## Large ribosomal subunit protein eL27B (rpl2702) in Schizosaccharomyces pombe

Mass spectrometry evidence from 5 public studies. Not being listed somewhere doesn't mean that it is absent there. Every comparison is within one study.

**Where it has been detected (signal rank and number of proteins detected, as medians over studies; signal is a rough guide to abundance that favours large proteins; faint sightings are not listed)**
- cultured cells	#390 of 2400 (3 studies, 100 to 490)

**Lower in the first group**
- phosphate-free medium for 4 h vs before starvation [Schizosaccharomyces pombe whole-cell lysates]: 1.5x
- phosphate-free medium for 8 h vs before starvation [Schizosaccharomyces pombe whole-cell lysates]: 2.9x
- phosphate-free medium for 12 h vs before starvation [Schizosaccharomyces pombe whole-cell lysates]: 3.8x
- phosphate-free medium for 24 h vs before starvation [Schizosaccharomyces pombe whole-cell lysates]: 5.5x
- phosphate starvation for 12 h vs phosphate-replete medium [culture medium of Schizosaccharomyces pombe cells grown in defined synthetic medium for 12 h]: 2.6x (n=3)